# Gart (Trifunctional purine biosynthetic protein adenosine-3), Drosophila melanogaster

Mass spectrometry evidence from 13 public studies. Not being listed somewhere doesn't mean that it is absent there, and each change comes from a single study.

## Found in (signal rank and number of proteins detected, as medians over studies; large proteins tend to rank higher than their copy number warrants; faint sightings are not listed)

• S2R+ cells [no. 440 of 4200 (1 study)]
• prepupa [no. 600 of 6900 (1 study)]
• head [no. 600 of 4600 (4 studies, 180 to 910)]
• flight muscle [no. 490 of 2200 (1 study)]
• embryo [no. 490 of 1600 (1 study)]
• whole body [no. 810 of 4300 (2 studies, 450 to 1200)]
• larva [no. 1300 of 5100 (2 studies, 1200 to 1400)]
• S2 cells (Drosophila melanogaster with Cricket paralysis virus) [no. 890 of 1400 (1 study)]
• S2 cells [no. 900 of 1400 (1 study)]
• midgut [no. 1500 of 2400 (1 study)]

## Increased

• dissected guts of adult male Drosophila melanogaster; P. entomophila infection (16 h) vs uninfected: 1.5× (n=5)
• dissected guts of adult female Drosophila melanogaster; P. entomophila infection (16 h) vs uninfected: 1.8× (n=5)
• whole Drosophila melanogaster flies; germ-free vs conventionally reared: 2× (n=3)

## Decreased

• whole third instar Drosophila melanogaster larvae; heterozygous dilp1 mutation vs mtDNA mutator alone: 2× (n=4)
• Drosophila melanogaster prepupae; Lsp2 knockdown vs control: 1.6× (n=6)